## Proteome of Debaryomyces hansenii yeast grown without added salt [1-214 of 2145]

Debaryomyces hansenii is a halotolerant yeast that thrives in salty environments such as brines and cured foods. Here it was grown in medium with no added salt and harvested in exponential growth, giving the unstressed reference proteome for a study of salt and perchlorate stress. Proteins were extracted from whole washed cells and quantified by label-free data-independent acquisition.

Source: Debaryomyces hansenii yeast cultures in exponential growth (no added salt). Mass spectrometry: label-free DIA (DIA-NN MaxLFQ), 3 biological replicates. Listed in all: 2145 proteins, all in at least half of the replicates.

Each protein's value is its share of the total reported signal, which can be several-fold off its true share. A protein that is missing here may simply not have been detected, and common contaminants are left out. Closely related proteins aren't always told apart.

{"rank": 1, "gene": "GPD", "accession": "Q6BMK0", "name": "Glyceraldehyde-3-phosphate dehydrogenase", "abundance (%)": 3.7}
{"rank": 2, "gene": "DEHA2D02376g", "accession": "Q6BMN8", "name": "Elongation factor 1-alpha", "abundance (%)": 3.1}
{"rank": 3, "gene": "DEHA2A11044g", "accession": "Q6BYA6", "name": "non-chaperonin molecular chaperone ATPase", "abundance (%)": 2.1}
{"rank": 4, "gene": "DEHA2A09306g", "accession": "Q6BYI5", "name": "40S ribosomal protein S7", "abundance (%)": 1.5}
{"rank": 5, "gene": "DEHA2G03718g", "accession": "Q6BJB4", "name": "40S ribosomal protein S24", "abundance (%)": 1.4}
{"rank": 6, "gene": "DEHA2D13398g", "accession": "Q6BRW3", "name": "ATP synthase subunit alpha", "abundance (%)": 1.3}
{"rank": 7, "gene": "DEHA2E12276g", "accession": "Q6BPN0", "name": "ADP/ATP translocase", "abundance (%)": 1.3}
{"rank": 8, "gene": "DEHA2G14476g", "accession": "Q6BI01", "name": "DEHA2G14476p", "abundance (%)": 1.2}
{"rank": 9, "gene": "HTB2/HTB1", "accession": "Q6BKW7", "name": "Histone H2B.2", "abundance (%)": 1.1}
{"rank": 10, "gene": "DEHA2D17512g", "accession": "Q6BRC2", "name": "DEHA2D17512p", "abundance (%)": 1.1}
{"rank": 11, "gene": "DEHA2D06160g", "accession": "Q6BSU4", "name": "6-phosphogluconate dehydrogenase, decarboxylating", "abundance (%)": 1}
{"rank": 12, "gene": "DEHA2F06226g", "accession": "Q6BME0", "name": "ATP synthase subunit beta", "abundance (%)": 1}
{"rank": 13, "gene": "DEHA2F16544g", "accession": "Q6BL43", "name": "DEHA2F16544p", "abundance (%)": 1}
{"rank": 14, "gene": "DEHA2D12584g", "accession": "Q6BS01", "name": "DEHA2D12584p", "abundance (%)": 0.95}
{"rank": 15, "gene": "ENO2", "accession": "Q6BI20", "name": "Enolase 2", "abundance (%)": 0.93}
{"rank": 16, "gene": "DEHA2A13200g", "accession": "Q6BY16", "name": "DEHA2A13200p", "abundance (%)": 0.92}
{"rank": 17, "gene": "RPS6", "accession": "Q6BXH8", "name": "Small ribosomal subunit protein eS6", "abundance (%)": 0.92}
{"rank": 18, "gene": "DEHA2G15466g", "accession": "Q6BHV6", "name": "Small ribosomal subunit protein uS11", "abundance (%)": 0.91}
{"rank": 19, "gene": "DEHA2G16082g", "accession": "Q6BHS8", "name": "DEHA2G16082p", "abundance (%)": 0.88}
{"rank": 20, "gene": "PGK1", "accession": "Q6BLA0", "name": "Phosphoglycerate kinase", "abundance (%)": 0.78}
{"rank": 21, "gene": "DEHA2D15092g", "accession": "Q6BRN2", "name": "40S ribosomal protein S21", "abundance (%)": 0.77}
{"rank": 22, "gene": "DEHA2G22770g", "accession": "Q6BGY4", "name": "Small ribosomal subunit protein uS3", "abundance (%)": 0.77}
{"rank": 23, "gene": "DEHA2F16566g", "accession": "Q6BL42", "name": "DEHA2F16566p", "abundance (%)": 0.74}
{"rank": 24, "gene": "DEHA2B03058g", "accession": "Q6BXH1", "name": "Malate dehydrogenase", "abundance (%)": 0.7}
{"rank": 25, "gene": "DEHA2F12980g", "accession": "Q6BLJ3", "name": "Nucleoside diphosphate kinase", "abundance (%)": 0.68}
{"rank": 26, "gene": "HTA1/HTA2", "accession": "Q6BKW8", "name": "Histone H2A.1", "abundance (%)": 0.67}
{"rank": 27, "gene": "EFT1", "accession": "Q6BJ25", "name": "Elongation factor 2", "abundance (%)": 0.67}
{"rank": 28, "gene": "DEHA2B15268g", "accession": "Q6BS28", "name": "DEHA2B15268p", "abundance (%)": 0.65}
{"rank": 29, "gene": "DEHA2C11440g", "accession": "Q6BUE7", "name": "DEHA2C11440p", "abundance (%)": 0.65}
{"rank": 30, "gene": "DEHA2F14982g", "accession": "Q6BLB0", "name": "Ribosomal protein L15", "abundance (%)": 0.64}
{"rank": 31, "gene": "DEHA2F15422g", "accession": "Q6BL90", "name": "DEHA2F15422p", "abundance (%)": 0.63}
{"rank": 32, "gene": "DEHA2B04906g", "accession": "Q6BX94", "name": "DEHA2B04906p", "abundance (%)": 0.61}
{"rank": 33, "gene": "DEHA2D10406g", "accession": "Q6BSA2", "name": "DEHA2D10406p", "abundance (%)": 0.6}
{"rank": 34, "gene": "DEHA2F17776g", "accession": "Q6BKY8", "name": "DEHA2F17776p", "abundance (%)": 0.59}
{"rank": 35, "gene": "DEHA2G07392g", "accession": "Q6BIV2", "name": "40S ribosomal protein S4", "abundance (%)": 0.59}
{"rank": 36, "gene": "DEHA2G13508g", "accession": "Q6BI46", "name": "DEHA2G13508p", "abundance (%)": 0.56}
{"rank": 37, "gene": "DEHA2F22242g", "accession": "Q6BKG1", "name": "60S acidic ribosomal protein P0", "abundance (%)": 0.55}
{"rank": 38, "gene": "RPS16", "accession": "Q6BSI7", "name": "Small ribosomal subunit protein uS9", "abundance (%)": 0.55}
{"rank": 39, "gene": "TPI1", "accession": "Q6BMB8", "name": "Triosephosphate isomerase", "abundance (%)": 0.55}
{"rank": 40, "gene": "TIF1", "accession": "Q6BRN4", "name": "ATP-dependent RNA helicase eIF4A", "abundance (%)": 0.54}
{"rank": 41, "gene": "DEHA2A07128g", "accession": "Q6BYT4", "name": "Large ribosomal subunit protein eL38", "abundance (%)": 0.53}
{"rank": 42, "gene": "RPL3", "accession": "Q6BXM5", "name": "Large ribosomal subunit protein uL3", "abundance (%)": 0.52}
{"rank": 43, "gene": "DEHA2G23914g", "accession": "Q6BGU2", "name": "DEHA2G23914p", "abundance (%)": 0.5}
{"rank": 44, "gene": "DEHA2B04686g", "accession": "Q6BXA3", "name": "40S ribosomal protein S26", "abundance (%)": 0.5}
{"rank": 45, "gene": "DEHA2E13486g", "accession": "Q6BPH9", "name": "DEHA2E13486p", "abundance (%)": 0.5}
{"rank": 46, "gene": "DEHA2F01518g", "accession": "Q6BMZ1", "name": "DEHA2F01518p", "abundance (%)": 0.49}
{"rank": 47, "gene": "DEHA2D14256g", "accession": "Q6BKD9", "name": "DEHA2D14256p", "abundance (%)": 0.49}
{"rank": 48, "gene": "DEHA2F02662g", "accession": "Q6BMT8", "name": "40S ribosomal protein S12", "abundance (%)": 0.49}
{"rank": 49, "gene": "DEHA2F19932g", "accession": "Q6BKQ9", "name": "Transaldolase", "abundance (%)": 0.49}
{"rank": 50, "gene": "DEHA2G13728g", "accession": "B5RUS3", "name": "Ribosomal protein L19", "abundance (%)": 0.48}
{"rank": 51, "gene": "RPL24", "accession": "Q6BNC2", "name": "Large ribosomal subunit protein eL24", "abundance (%)": 0.48}
{"rank": 52, "gene": "DEHA2D09416g", "accession": "Q6BSE6", "name": "60S ribosomal protein L6", "abundance (%)": 0.48}
{"rank": 53, "gene": "DEHA2E09966g", "accession": "Q6BPY0", "name": "DEHA2E09966p", "abundance (%)": 0.47}
{"rank": 54, "gene": "DEHA2B01210g", "accession": "Q6BXQ0", "name": "DEHA2B01210p", "abundance (%)": 0.46}
{"rank": 55, "gene": "DEHA2A09460g", "accession": "Q6BYH8", "name": "Small ribosomal subunit protein uS5", "abundance (%)": 0.46}
{"rank": 56, "gene": "RPS1B/RPS1A", "accession": "Q6BLZ2", "name": "Small ribosomal subunit protein eS1B", "abundance (%)": 0.46}
{"rank": 57, "gene": "RPL7", "accession": "Q6BTA4", "name": "Large ribosomal subunit protein uL30", "abundance (%)": 0.45}
{"rank": 58, "gene": "DEHA2F22308g", "accession": "Q6BKF8", "name": "DEHA2F22308p", "abundance (%)": 0.44}
{"rank": 59, "gene": "DEHA2D07084g", "accession": "Q6BSQ0", "name": "DEHA2D07084p", "abundance (%)": 0.43}
{"rank": 60, "gene": "DEHA2E03652g", "accession": "Q6BQN7", "name": "40S ribosomal protein S27", "abundance (%)": 0.43}
{"rank": 61, "gene": "DEHA2F03960g", "accession": "Q6BMN3", "name": "Transketolase", "abundance (%)": 0.43}
{"rank": 62, "gene": "DEHA2B15180g", "accession": "Q6BW10", "name": "60S ribosomal protein L8", "abundance (%)": 0.42}
{"rank": 63, "gene": "DEHA2A08800g", "accession": "Q6BYK8", "name": "Plasma membrane ATPase", "abundance (%)": 0.41}
{"rank": 64, "gene": "DEHA2F21890g", "accession": "Q6BKH8", "name": "Small ribosomal subunit protein RACK1", "abundance (%)": 0.4}
{"rank": 65, "gene": "RPL17", "accession": "Q6BM53", "name": "Large ribosomal subunit protein uL22", "abundance (%)": 0.4}
{"rank": 66, "gene": "DEHA2F20394g", "accession": "B5RUK1", "name": "Citrate synthase", "abundance (%)": 0.4}
{"rank": 67, "gene": "DEHA2E22946g", "accession": "Q6BNC3", "name": "DEHA2E22946p", "abundance (%)": 0.39}
{"rank": 68, "gene": "DEHA2F18832g", "accession": "Q6BKV7", "name": "40S ribosomal protein S25", "abundance (%)": 0.39}
{"rank": 69, "gene": "DEHA2D16456g", "accession": "Q6BRG9", "name": "DEHA2D16456p", "abundance (%)": 0.38}
{"rank": 70, "gene": "EGD2", "accession": "Q6BSN9", "name": "Nascent polypeptide-associated complex subunit alpha", "abundance (%)": 0.38}
{"rank": 71, "gene": "DEHA2D06820g", "accession": "Q6BSR4", "name": "60S ribosomal protein L36", "abundance (%)": 0.38}
{"rank": 72, "gene": "DEHA2E08338g", "accession": "Q6BQ50", "name": "DEHA2E08338p", "abundance (%)": 0.38}
{"rank": 73, "gene": "DEHA2D06622g", "accession": "Q6BSS4", "name": "DEHA2D06622p", "abundance (%)": 0.37}
{"rank": 74, "gene": "DEHA2C02046g", "accession": "Q6BVK0", "name": "DEHA2C02046p", "abundance (%)": 0.37}
{"rank": 75, "gene": "DEHA2G09570g", "accession": "Q6BIK9", "name": "DEHA2G09570p", "abundance (%)": 0.37}
{"rank": 76, "gene": "DEHA2G15444g", "accession": "Q6BHV7", "name": "DEHA2G15444p", "abundance (%)": 0.36}
{"rank": 77, "gene": "RPS0", "accession": "Q6BW39", "name": "Small ribosomal subunit protein uS2", "abundance (%)": 0.36}
{"rank": 78, "gene": "KAR2", "accession": "Q6BZH1", "name": "Endoplasmic reticulum chaperone BiP", "abundance (%)": 0.36}
{"rank": 79, "gene": "DEHA2G02662g", "accession": "Q6BJG2", "name": "60S ribosomal protein L20", "abundance (%)": 0.35}
{"rank": 80, "gene": "DEHA2E02266g", "accession": "Q6BQT9", "name": "Aconitate hydratase, mitochondrial", "abundance (%)": 0.34}
{"rank": 81, "gene": "DEHA2B04928g", "accession": "Q6BUU5", "name": "DEHA2B04928p", "abundance (%)": 0.34}
{"rank": 82, "gene": "PYK1", "accession": "Q6BS75", "name": "Pyruvate kinase", "abundance (%)": 0.34}
{"rank": 83, "gene": "DEHA2C04048g", "accession": "Q6BVA9", "name": "Ribosomal protein", "abundance (%)": 0.33}
{"rank": 84, "gene": "DEHA2C15532g", "accession": "Q6BTV9", "name": "40S ribosomal protein S8", "abundance (%)": 0.33}
{"rank": 85, "gene": "DEHA2F09680g", "accession": "Q6BLY9", "name": "DEHA2F09680p", "abundance (%)": 0.32}
{"rank": 86, "gene": "DEHA2A12782g", "accession": "Q6BY35", "name": "60S ribosomal protein L28", "abundance (%)": 0.32}
{"rank": 87, "gene": "HHT1", "accession": "Q6BRZ5", "name": "Histone H3.1/H3.2", "abundance (%)": 0.32}
{"rank": 88, "gene": "DEHA2C16038g", "accession": "Q6BTT5", "name": "DEHA2C16038p", "abundance (%)": 0.32}
{"rank": 89, "gene": "DEHA2C06072g", "accession": "Q6BV17", "name": "DEHA2C06072p", "abundance (%)": 0.31}
{"rank": 90, "gene": "DEHA2F12540g", "accession": "Q6BLL4", "name": "Eukaryotic translation initiation factor 5A", "abundance (%)": 0.31}
{"rank": 91, "gene": "DEHA2F24398g", "accession": "Q6BK70", "name": "DEHA2F24398p", "abundance (%)": 0.28}
{"rank": 92, "gene": "DEHA2C04884g", "accession": "Q6BV70", "name": "DEHA2C04884p", "abundance (%)": 0.28}
{"rank": 93, "gene": "DEHA2E14212g", "accession": "Q6BPE7", "name": "S-adenosylmethionine synthase", "abundance (%)": 0.28}
{"rank": 94, "gene": "DEHA2D08536g", "accession": "Q6BSI8", "name": "60S ribosomal protein L13", "abundance (%)": 0.28}
{"rank": 95, "gene": "DEHA2D17798g", "accession": "Q6BRB0", "name": "Fructose-bisphosphate aldolase", "abundance (%)": 0.28}
{"rank": 96, "gene": "DEHA2B12188g", "accession": "Q6BWD5", "name": "Mitochondrial thiamine pyrophosphate carrier 1", "abundance (%)": 0.27}
{"rank": 97, "gene": "DEHA2E05104g", "accession": "Q6BQH8", "name": "Large ribosomal subunit protein uL23", "abundance (%)": 0.27}
{"rank": 98, "gene": "DEHA2G10384g", "accession": "Q6BIH4", "name": "Succinate--CoA ligase", "abundance (%)": 0.27}
{"rank": 99, "gene": "DEHA2A05654g", "accession": "Q6BZ01", "name": "Acetyltransferase component of pyruvate dehydrogenase complex", "abundance (%)": 0.25}
{"rank": 100, "gene": "DEHA2C08030g", "accession": "Q6BUU0", "name": "DEHA2C08030p", "abundance (%)": 0.25}
{"rank": 101, "gene": "DEHA2B05412g", "accession": "Q6BX73", "name": "DEHA2B05412p", "abundance (%)": 0.25}
{"rank": 102, "gene": "CYC1", "accession": "P00043", "name": "Cytochrome c", "abundance (%)": 0.24}
{"rank": 103, "gene": "ADK1", "accession": "Q6BLN9", "name": "Adenylate kinase", "abundance (%)": 0.24}
{"rank": 104, "gene": "DEHA2A11198g", "accession": "Q6BYA0", "name": "Small ribosomal subunit protein uS10", "abundance (%)": 0.23}
{"rank": 105, "gene": "DEHA2D11110g", "accession": "Q6BS72", "name": "DEHA2D11110p", "abundance (%)": 0.23}
{"rank": 106, "gene": "DEHA2C06402g", "accession": "Q6BV04", "name": "quinol--cytochrome-c reductase", "abundance (%)": 0.23}
{"rank": 107, "gene": "DEHA2E14498g", "accession": "Q6BPD4", "name": "DEHA2E14498p", "abundance (%)": 0.23}
{"rank": 108, "gene": "DEHA2D15994g", "accession": "Q6BRJ0", "name": "DEHA2D15994p", "abundance (%)": 0.23}
{"rank": 109, "gene": "DEHA2G24530g", "accession": "Q6BGR3", "name": "DEHA2G24530p", "abundance (%)": 0.23}
{"rank": 110, "gene": "DEHA2E21054g", "accession": "Q6BNK1", "name": "Phosphoglycerate mutase", "abundance (%)": 0.22}
{"rank": 111, "gene": "DEHA2G19910g", "accession": "Q6BHB2", "name": "Adenosylhomocysteinase", "abundance (%)": 0.22}
{"rank": 112, "gene": "DEHA2E20658g", "accession": "Q6BNM0", "name": "Cytochrome c oxidase subunit 6, mitochondrial", "abundance (%)": 0.22}
{"rank": 113, "gene": "DEHA2F23078g", "accession": "Q6BKC7", "name": "DEHA2F23078p", "abundance (%)": 0.22}
{"rank": 114, "gene": "DEHA2B03872g", "accession": "Q6BXD8", "name": "DEHA2B03872p", "abundance (%)": 0.22}
{"rank": 115, "gene": "DEHA2D05412g", "accession": "Q6BSW7", "name": "Actin", "abundance (%)": 0.21}
{"rank": 116, "gene": "DEHA2F01694g", "accession": "Q6BMY3", "name": "DEHA2F01694p", "abundance (%)": 0.21}
{"rank": 117, "gene": "DEHA2G23584g", "accession": "Q6BGV6", "name": "Succinate--CoA ligase", "abundance (%)": 0.2}
{"rank": 118, "gene": "DEHA2G12584g", "accession": "Q6BI89", "name": "DEHA2G12584p", "abundance (%)": 0.19}
{"rank": 119, "gene": "DEHA2F01980g", "accession": "Q6BMX0", "name": "GTP-binding nuclear protein", "abundance (%)": 0.19}
{"rank": 120, "gene": "DEHA2F22726g", "accession": "Q6BKE0", "name": "DEHA2F22726p", "abundance (%)": 0.19}
{"rank": 121, "gene": "DEHA2C01342g", "accession": "Q6BVM9", "name": "Dihydrolipoyl dehydrogenase", "abundance (%)": 0.19}
{"rank": 122, "gene": "DEHA2G10274g", "accession": "Q6BIH9", "name": "thioredoxin-dependent peroxiredoxin", "abundance (%)": 0.19}
{"rank": 123, "gene": "DEHA2G15686g", "accession": "Q6BHU7", "name": "DEHA2G15686p", "abundance (%)": 0.19}
{"rank": 124, "gene": "DEHA2A10516g", "accession": "Q6BRZ4", "name": "Histone H4", "abundance (%)": 0.19}
{"rank": 125, "gene": "DEHA2F09570g", "accession": "Q6BLZ4", "name": "Ketol-acid reductoisomerase, mitochondrial", "abundance (%)": 0.18}
{"rank": 126, "gene": "MPG1", "accession": "Q6BN12", "name": "Mannose-1-phosphate guanyltransferase", "abundance (%)": 0.18}
{"rank": 127, "gene": "DEHA2D10208g", "accession": "Q6BSB1", "name": "Translocase of outer membrane 40 kDa subunit", "abundance (%)": 0.18}
{"rank": 128, "gene": "DEHA2C09152g", "accession": "Q6BUP4", "name": "Pyruvate dehydrogenase E1 component subunit beta", "abundance (%)": 0.17}
{"rank": 129, "gene": "DEHA2C16654g", "accession": "Q6BTQ7", "name": "DEHA2C16654p", "abundance (%)": 0.17}
{"rank": 130, "gene": "IPP1", "accession": "Q6BWA5", "name": "Inorganic pyrophosphatase", "abundance (%)": 0.17}
{"rank": 131, "gene": "DEHA2E06600g", "accession": "Q6BQC6", "name": "Serine hydroxymethyltransferase", "abundance (%)": 0.17}
{"rank": 132, "gene": "DEHA2C13398g", "accession": "Q6BU58", "name": "DEHA2C13398p", "abundance (%)": 0.17}
{"rank": 133, "gene": "DEHA2B16016g", "accession": "B5RSX0", "name": "2-dehydropantolactone reductase", "abundance (%)": 0.17}
{"rank": 134, "gene": "DEHA2G05786g", "accession": "Q6BJ24", "name": "Isocitrate dehydrogenase", "abundance (%)": 0.16}
{"rank": 135, "gene": "DEHA2G24816g", "accession": "Q6BGN8", "name": "Nitric oxide dioxygenase", "abundance (%)": 0.15}
{"rank": 136, "gene": "DEHA2D08954g", "accession": "Q6BSG7", "name": "Elongation factor Tu", "abundance (%)": 0.15}
{"rank": 137, "gene": "DEHA2A07414g", "accession": "Q6BYS1", "name": "5-methyltetrahydropteroyltriglutamate--homocysteine S-methyltransferase", "abundance (%)": 0.15}
{"rank": 138, "gene": "DEHA2D15840g", "accession": "Q6BRJ8", "name": "DEHA2D15840p", "abundance (%)": 0.15}
{"rank": 139, "gene": "DEHA2B10296g", "accession": "Q6BWL9", "name": "Large ribosomal subunit protein uL14m", "abundance (%)": 0.15}
{"rank": 140, "gene": "DEHA2C10758g", "accession": "Q6BUG8", "name": "Isocitrate dehydrogenase", "abundance (%)": 0.15}
{"rank": 141, "gene": "DEHA2E05808g", "accession": "Q6BQE5", "name": "DEHA2E05808p", "abundance (%)": 0.15}
{"rank": 142, "gene": "DEHA2B01122g", "accession": "Q6BXQ5", "name": "DEHA2B01122p", "abundance (%)": 0.14}
{"rank": 143, "gene": "DEHA2E03674g", "accession": "Q6BQN6", "name": "Serine/threonine-protein phosphatase", "abundance (%)": 0.14}
{"rank": 144, "gene": "DEHA2G14960g", "accession": "Q6BHY0", "name": "DEHA2G14960p", "abundance (%)": 0.14}
{"rank": 145, "gene": "DEHA2C01518g", "accession": "Q6BVM1", "name": "Phosphomannomutase", "abundance (%)": 0.14}
{"rank": 146, "gene": "DEHA2G25014g", "accession": "Q6BGN8", "name": "Nitric oxide dioxygenase", "abundance (%)": 0.14}
{"rank": 147, "gene": "NOP1", "accession": "Q6BQ34", "name": "rRNA 2'-O-methyltransferase fibrillarin", "abundance (%)": 0.14}
{"rank": 148, "gene": "DEHA2G02992g", "accession": "Q6BJE8", "name": "DEHA2G02992p", "abundance (%)": 0.14}
{"rank": 149, "gene": "DEHA2D04400g", "accession": "Q6BT12", "name": "DEHA2D04400p", "abundance (%)": 0.14}
{"rank": 150, "gene": "PAB1", "accession": "Q6BI95", "name": "Polyadenylate-binding protein, cytoplasmic and nuclear", "abundance (%)": 0.13}
{"rank": 151, "gene": "MEU1", "accession": "Q6BUB4", "name": "S-methyl-5'-thioadenosine phosphorylase", "abundance (%)": 0.13}
{"rank": 152, "gene": "DEHA2A13134g", "accession": "Q6BY19", "name": "DEHA2A13134p", "abundance (%)": 0.13}
{"rank": 153, "gene": "DEHA2A07370g", "accession": "Q6BYS3", "name": "1,3-beta-glucanosyltransferase", "abundance (%)": 0.13}
{"rank": 154, "gene": "NOP58", "accession": "Q6BIX6", "name": "Nucleolar protein 58", "abundance (%)": 0.13}
{"rank": 155, "gene": "DEHA2G10802g", "accession": "Q6BIF9", "name": "DEHA2G10802p", "abundance (%)": 0.13}
{"rank": 156, "gene": "DEHA2E02002g", "accession": "Q6BQV0", "name": "ADP-ribosylation factor", "abundance (%)": 0.12}
{"rank": 157, "gene": "DEHA2B09680g", "accession": "Q6BWP5", "name": "Asparagine synthase (glutamine-hydrolyzing)", "abundance (%)": 0.12}
{"rank": 158, "gene": "DEHA2B10032g", "accession": "Q6BWN1", "name": "Fatty acid synthase subunit alpha", "abundance (%)": 0.12}
{"rank": 159, "gene": "DEHA2D13222g", "accession": "Q6BM39", "name": "Homocitrate synthase", "abundance (%)": 0.12}
{"rank": 160, "gene": "DEHA2A03322g", "accession": "Q6BZ81", "name": "Coatomer subunit gamma", "abundance (%)": 0.12}
{"rank": 161, "gene": "DEHA2F13156g", "accession": "Q6BLI5", "name": "Glucose-6-phosphate isomerase", "abundance (%)": 0.11}
{"rank": 162, "gene": "DEHA2F02926g", "accession": "Q6BMS8", "name": "DEHA2F02926p", "abundance (%)": 0.11}
{"rank": 163, "gene": "DEHA2F01254g", "accession": "Q6BN03", "name": "Mitochondrial import receptor subunit TOM20", "abundance (%)": 0.11}
{"rank": 164, "gene": "DEHA2D10582g", "accession": "Q6BS94", "name": "Calmodulin", "abundance (%)": 0.11}
{"rank": 165, "gene": "DEHA2B08140g", "accession": "Q6BWV8", "name": "Fatty acid synthase subunit beta", "abundance (%)": 0.11}
{"rank": 166, "gene": "EGD1", "accession": "Q6BLV1", "name": "Nascent polypeptide-associated complex subunit beta", "abundance (%)": 0.11}
{"rank": 167, "gene": "DEHA2C16852g", "accession": "Q6BTP8", "name": "homoisocitrate dehydrogenase", "abundance (%)": 0.11}
{"rank": 168, "gene": "DEHA2G24706g", "accession": "B5RV02", "name": "Arginase", "abundance (%)": 0.11}
{"rank": 169, "gene": "DEHA2F09526g", "accession": "Q6BLZ6", "name": "Glutathione peroxidase", "abundance (%)": 0.11}
{"rank": 170, "gene": "DEHA2B09988g", "accession": "Q6BWN3", "name": "DEHA2B09988p", "abundance (%)": 0.11}
{"rank": 171, "gene": "DEHA2G01694g", "accession": "Q6BJK7", "name": "Seryl-tRNA synthetase", "abundance (%)": 0.11}
{"rank": 172, "gene": "MBF1", "accession": "Q6BXQ8", "name": "Multiprotein-bridging factor 1", "abundance (%)": 0.11}
{"rank": 173, "gene": "DEHA2E08624g", "accession": "Q6BQ38", "name": "Glycerol-3-phosphate dehydrogenase", "abundance (%)": 0.11}
{"rank": 174, "gene": "DEHA2G19844g", "accession": "Q6BHB5", "name": "DEHA2G19844p", "abundance (%)": 0.1}
{"rank": 175, "gene": "DEHA2F06006g", "accession": "Q6BMF0", "name": "Ornithine aminotransferase", "abundance (%)": 0.1}
{"rank": 176, "gene": "SUP35", "accession": "Q9HGI6", "name": "Eukaryotic peptide chain release factor GTP-binding subunit", "abundance (%)": 0.1}
{"rank": 177, "gene": "DEHA2G18348g", "accession": "Q6BHI3", "name": "DEHA2G18348p", "abundance (%)": 0.1}
{"rank": 178, "gene": "DEHA2G18480g", "accession": "Q6BHH7", "name": "DEHA2G18480p", "abundance (%)": 0.1}
{"rank": 179, "gene": "DEHA2A10384g", "accession": "Q6BYD4", "name": "Aspartate carbamoyltransferase", "abundance (%)": 0.1}
{"rank": 180, "gene": "DEHA2E03410g", "accession": "B5RTT7", "name": "DEHA2E03410p", "abundance (%)": 0.098}
{"rank": 181, "gene": "OLA1", "accession": "Q6BZ86", "name": "Obg-like ATPase 1", "abundance (%)": 0.097}
{"rank": 182, "gene": "SUB2", "accession": "Q6BME5", "name": "ATP-dependent RNA helicase SUB2", "abundance (%)": 0.097}
{"rank": 183, "gene": "DEHA2G12870g", "accession": "Q6BI75", "name": "Pyruvate dehydrogenase E1 component subunit alpha", "abundance (%)": 0.097}
{"rank": 184, "gene": "DEHA2C01870g", "accession": "Q6BVK7", "name": "1,3-beta-D-glucan-UDP glucosyltransferase", "abundance (%)": 0.097}
{"rank": 185, "gene": "DEHA2B05764g", "accession": "Q6BX58", "name": "Biotin carboxylase", "abundance (%)": 0.096}
{"rank": 186, "gene": "DEHA2E03894g", "accession": "Q6BQM7", "name": "Dihydrolipoyllysine-residue succinyltransferase", "abundance (%)": 0.096}
{"rank": 187, "gene": "DEHA2F17006g", "accession": "Q6BL21", "name": "DEHA2F17006p", "abundance (%)": 0.095}
{"rank": 188, "gene": "FPR3", "accession": "Q6BSE7", "name": "FK506-binding protein 3", "abundance (%)": 0.095}
{"rank": 189, "gene": "DEHA2F11726g", "accession": "Q6BLP8", "name": "Cytochrome b-c1 complex subunit Rieske, mitochondrial", "abundance (%)": 0.094}
{"rank": 190, "gene": "QCR2", "accession": "Q6BPY6", "name": "Cytochrome b-c1 complex subunit 2, mitochondrial", "abundance (%)": 0.092}
{"rank": 191, "gene": "DEHA2E08140g", "accession": "W0TYS3", "name": "Glycerol-3-phosphate dehydrogenase", "abundance (%)": 0.091}
{"rank": 192, "gene": "DEHA2E10142g", "accession": "B5RTY9", "name": "Protein-synthesizing GTPase", "abundance (%)": 0.091}
{"rank": 193, "gene": "DEHA2E21846g", "accession": "Q6BNG9", "name": "Vacuolar proton pump subunit B", "abundance (%)": 0.088}
{"rank": 194, "gene": "DEHA2G10340g", "accession": "Q6BIH6", "name": "Peptidyl-prolyl cis-trans isomerase", "abundance (%)": 0.088}
{"rank": 195, "gene": "DEHA2B06094g", "accession": "Q6BX43", "name": "DEHA2B06094p", "abundance (%)": 0.087}
{"rank": 196, "gene": "DEHA2G17050g", "accession": "Q6BHP1", "name": "DEHA2G17050p", "abundance (%)": 0.087}
{"rank": 197, "gene": "RPL44", "accession": "Q6BLK0", "name": "Large ribosomal subunit protein eL42", "abundance (%)": 0.085}
{"rank": 198, "gene": "DEHA2C04510g", "accession": "Q6BV88", "name": "DEHA2C04510p", "abundance (%)": 0.084}
{"rank": 199, "gene": "DEHA2E17270g", "accession": "Q6BP17", "name": "D-lactate dehydratase", "abundance (%)": 0.083}
{"rank": 200, "gene": "DEHA2F08712g", "accession": "Q6BM30", "name": "acetyl-CoA C-acetyltransferase", "abundance (%)": 0.081}
{"rank": 201, "gene": "DEHA2G18810g", "accession": "Q6BHG4", "name": "DEHA2G18810p", "abundance (%)": 0.08}
{"rank": 202, "gene": "DEHA2D11396g", "accession": "Q6BS59", "name": "Aspartate-semialdehyde dehydrogenase", "abundance (%)": 0.08}
{"rank": 203, "gene": "DEHA2B15840g", "accession": "Q6BVX9", "name": "DEHA2B15840p", "abundance (%)": 0.079}
{"rank": 204, "gene": "DEHA2E17710g", "accession": "Q6BP00", "name": "Peptidyl-prolyl cis-trans isomerase", "abundance (%)": 0.079}
{"rank": 205, "gene": "DEHA2F03872g", "accession": "Q6BMN6", "name": "Acyl-CoA desaturase", "abundance (%)": 0.078}
{"rank": 206, "gene": "DEHA2G22990g", "accession": "B5RUZ2", "name": "UTP--glucose-1-phosphate uridylyltransferase", "abundance (%)": 0.078}
{"rank": 207, "gene": "DEHA2A06820g", "accession": "Q6BYU8", "name": "DEHA2A06820p", "abundance (%)": 0.078}
{"rank": 208, "gene": "DEHA2G17776g", "accession": "Q6BHK9", "name": "DEHA2G17776p", "abundance (%)": 0.078}
{"rank": 209, "gene": "DEHA2C07722g", "accession": "Q6BUV3", "name": "Valyl-tRNA synthetase", "abundance (%)": 0.077}
{"rank": 210, "gene": "TIF6", "accession": "Q6BQM3", "name": "Eukaryotic translation initiation factor 6", "abundance (%)": 0.077}
{"rank": 211, "gene": "DEHA2G02222g", "accession": "Q6BJI2", "name": "D-fructose-6-phosphate amidotransferase", "abundance (%)": 0.077}
{"rank": 212, "gene": "DEHA2C01760g", "accession": "Q6BVL2", "name": "DEHA2C01760p", "abundance (%)": 0.077}
{"rank": 213, "gene": "DEHA2G06270g", "accession": "Q6BJ01", "name": "DEHA2G06270p", "abundance (%)": 0.076}
{"rank": 214, "gene": "DEHA2F17798g", "accession": "Q6BKY7", "name": "2-oxoglutarate dehydrogenase, mitochondrial", "abundance (%)": 0.076}

Glycolytic enzymes (glyceraldehyde-3-phosphate dehydrogenase, enolase, phosphoglycerate kinase, triosephosphate isomerase), translation elongation factors and many ribosomal proteins head the list, as expected for fast-growing yeast. ATP synthase alpha and beta subunits and the ADP/ATP translocase are also among the most abundant. Many D. hansenii genes carry only systematic names, so several abundant proteins are unannotated.